# Escherichia coli glnK, Nitrogen regulatory protein GlnK

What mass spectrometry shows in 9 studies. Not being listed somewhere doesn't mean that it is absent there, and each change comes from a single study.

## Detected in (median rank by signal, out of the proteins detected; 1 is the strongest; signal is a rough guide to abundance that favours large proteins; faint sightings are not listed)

• biofilm | no. 430 of 2400 (1 study)

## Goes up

• fur deletion vs wild type, anaerobic growth — uropathogenic Escherichia coli CFT073 cells grown in MOPS glucose minimal medium — 3-fold (n=3)
• fur ryhB double deletion vs wild type, anaerobic growth — uropathogenic Escherichia coli CFT073 cells grown in MOPS glucose minimal medium — 2.4-fold (n=3)
• fur ryhB double deletion vs wild type, aerobic growth — uropathogenic Escherichia coli CFT073 cells grown in MOPS glucose minimal medium — 1.9-fold (n=3)
• aerobic vs anaerobic growth, wild type — Escherichia coli K-12 MG1655 cells grown in MOPS glucose minimal medium — 3.4-fold (n=3)
• early stationary phase vs exponential phase — Escherichia coli K-12 DH5α cells grown in M9LB medium — 4.2-fold (n=3)
• EPEC-0 infection (2 h) vs uninfected — human SNU-C5 colorectal cancer cells — 6.3-fold (n=2)
• EPEC-1 infection (2 h) vs uninfected — human SNU-C5 colorectal cancer cells — 24-fold (n=2)
• EPEC-2 infection (2 h) vs uninfected — human SNU-C5 colorectal cancer cells — 15-fold (n=2)
• EPEC-1 TirAA infection (2 h) vs uninfected — human SNU-C5 colorectal cancer cells — 28-fold (n=2)

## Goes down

• editing-deficient IleRS vs wild-type IleRS, both with clpB deletion and valine added — Escherichia coli K-12 cells — quantified only in wt Val (n=4)
• editing-deficient IleRS vs wild-type IleRS, both with clpB deletion and norvaline added — Escherichia coli K-12 cells — quantified only in wt Nva (n=4)
• valine added vs no addition, editing-deficient IleRS with clpB deletion — Escherichia coli K-12 cells — quantified only in ed dclpB blank (n=4)
• valine added vs no addition, editing-deficient IleRS — Escherichia coli K-12 cells — quantified only in ed blank (n=4)
• norvaline added vs no addition, editing-deficient IleRS — Escherichia coli K-12 cells — quantified only in ed blank (n=4)
• human serum vs RPMI medium, 2 h — Escherichia coli clinical strain B36 cells — 3.2-fold (n=6)
• aerobic vs anaerobic growth, wild type — uropathogenic Escherichia coli CFT073 cells grown in MOPS glucose minimal medium — 12-fold (n=3)
• nitroxoline-resistant mutant M10 vs wild type — Escherichia coli ATCC 25922 grown to early stationary phase in Mueller-Hinton broth — 1.7-fold (n=4)
• tolC ybjP double deletion vs wild type, stationary phase — Escherichia coli BW25113 cells grown in Mueller Hinton broth, stationary phase — 2-fold (n=3)

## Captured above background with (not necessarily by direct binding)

• PL5 probe enrichment vs DMSO — probe-labelled proteins enriched from live Escherichia coli K12 ΔpdxJ cells — quantified only in PL5 (n=3)